**Haloferax volcanii rpl22, 50S ribosomal protein L22**

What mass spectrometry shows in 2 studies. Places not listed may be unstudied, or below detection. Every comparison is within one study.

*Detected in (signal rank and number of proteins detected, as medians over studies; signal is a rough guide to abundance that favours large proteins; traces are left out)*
cultured cells  no. 140 of 2200 (1 study)

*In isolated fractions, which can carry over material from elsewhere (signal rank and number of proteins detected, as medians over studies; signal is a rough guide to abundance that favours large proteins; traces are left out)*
cultured cells, membranes  no. 79 of 2200 (1 study)
cultured cells, soluble fraction  no. 230 of 2200 (1 study)